# Caenorhabditis elegans ssl-1 (Helicase ssl-1)

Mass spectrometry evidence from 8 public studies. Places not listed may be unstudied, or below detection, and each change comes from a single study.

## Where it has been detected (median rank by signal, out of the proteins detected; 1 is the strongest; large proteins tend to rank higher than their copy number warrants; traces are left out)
  whole animal | #1800 of 6000 (1 study)
  young adult | #2700 of 5200 (2 studies, 2000 to 3500)
  whole organism | #2900 of 4500 (1 study)
  L4 larva | #3500 of 6000 (1 study)

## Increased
  day 6 vs day 0, wild type, in insoluble protein aggregates from Caenorhabditis elegans: 1.6× (n=3)
  day 15 vs day 1 of adulthood, wild type, in whole adult C. elegans worms: 2.7× (n=4)

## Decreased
  added Sip1 vs no added chaperone, in soluble fraction of lysate from non-synchronized hsp-17 deletion Caenorhabditis elegans heated at 37 °C: 1.9× (n=4)

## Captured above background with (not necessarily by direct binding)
  Sip1 pull-down vs pre-immune serum control, at 20 °C, in antiserum co-immunoprecipitations from lysate of mixed-stage Caenorhabditis elegans worms: 5.7× (n=3)
  Hsp16.2 pull-down vs pre-immune serum control, at 20 °C, in antiserum co-immunoprecipitations from lysate of mixed-stage Caenorhabditis elegans worms: 4.5× (n=3)
  Sip1 pull-down vs pre-immune serum control, at 37 °C, in antiserum co-immunoprecipitations from lysate of mixed-stage Caenorhabditis elegans worms: 6.3× (n=3)
  Hsp16.2 pull-down vs pre-immune serum control, at 37 °C, in antiserum co-immunoprecipitations from lysate of mixed-stage Caenorhabditis elegans worms: 6× (n=3)